CTHT_0057550 (Uncharacterized protein), Chaetomium thermophilum [G0SCK4]

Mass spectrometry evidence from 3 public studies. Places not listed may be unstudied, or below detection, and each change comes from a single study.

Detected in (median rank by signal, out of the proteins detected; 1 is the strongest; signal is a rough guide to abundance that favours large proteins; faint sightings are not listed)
* cultured cells; rank 1300 of 5000 (1 study)
* mycelium; rank 2000 of 3700 (1 study)

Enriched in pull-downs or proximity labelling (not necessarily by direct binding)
* SND3-TwinStrep/CCDC47-FLAG pull-down vs wild-type control pull-down — anti-FLAG pull-downs from Chaetomium thermophilum membranes — 2.6× (n=4)
* SND3-TwinStrep/CCDC47-FLAG pull-down vs wild-type control pull-down, both in the ribosome-pellet fraction — ribosome-pellet fraction of anti-FLAG pull-downs from Chaetomium thermophilum membranes — quantified only in SND3/CCDC47 pellet (n=4)